**Ctdspl (CTD small phosphatase-like protein), Mus musculus [P58465]**

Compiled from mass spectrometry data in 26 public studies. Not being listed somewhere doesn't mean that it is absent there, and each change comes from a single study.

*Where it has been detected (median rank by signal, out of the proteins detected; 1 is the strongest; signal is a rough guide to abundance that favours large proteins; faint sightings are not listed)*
- thoracic aorta; rank 2400 of 7900 (1 study)
- glomeruli; rank 3600 of 9700 (1 study)
- subcutaneous adipose tissue; rank 3500 of 8700 (1 study)
- lung; rank 3300 of 7000 (7 studies, 2200 to 4500)
- visceral adipose tissue; rank 3800 of 8700 (1 study)
- kidney glomerulus; rank 4000 of 8800 (1 study)
- MIN6 cells; rank 4300 of 8300 (1 study)
- kidney; rank 3700 of 6000 (3 studies, 2700 to 5100)
- brown adipose tissue; rank 4100 of 6600 (2 studies, 2900 to 5300)
- IMG microglial cells; rank 5600 of 8100 (1 study)
- pancreatic islets; rank 5700 of 8500 (2 studies, 5600 to 5800)

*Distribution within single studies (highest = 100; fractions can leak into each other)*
- lung 100, spleen 30, subcutaneous white adipose tissue 29, gonadal adipose tissue 28, down to large intestine 21
- sciatic nerve 100, paw skin 47, dorsal root ganglion 37
- fractions of 4T1 cells: small extracellular vesicles 100, large extracellular vesicles 55, blebbisomes 55, motile vesicles 37, down to 2800 g pellet 23

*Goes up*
- high-fat diet-induced obesity vs chow-fed control — inguinal white adipose tissue of adult male C57BL/6J mice — 3x (n=5)
- IgE, IL-4 and IL-33 vs untreated — cultured primary mouse mast cells — 1.8x (n=4)

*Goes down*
- Compound 27 Elovl1 inhibitor (7 days) vs vehicle — membrane fraction of bone marrow cells from INR leukemic mice co-cultured with bone marrow endothelial cells — quantified only in 7 d vehicle (n=3)
- anti-THSD7A IgG vs control IgG, in wild-type mice — isolated glomeruli of mice — 1.5x (n=7)
- bleomycin-induced fibrosis at day 28 vs healthy day 0 — lung tissue of mice — 1.9x (n=4)
- bleomycin (21 days) vs PBS, in wild type — lung of adult C57BL/6J mice — 1.3x (n=3)

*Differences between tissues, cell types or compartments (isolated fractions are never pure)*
- MoVes vs small EVs — extracellular vesicles from mouse 4T1 breast cancer cells — 2.3x lower (n=3)
- MoVes vs large EVs — extracellular vesicles from mouse 4T1 breast cancer cells — 1.6x lower (n=3)

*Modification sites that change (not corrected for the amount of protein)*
- S20 phosphorylation (P58465): HBSS starvation (1 h) vs fed DMEM, in ULK1-re-expressing cells — ULK1/ULK2 double knockout mouse embryonic fibroblasts — 2.2x lower (n=5)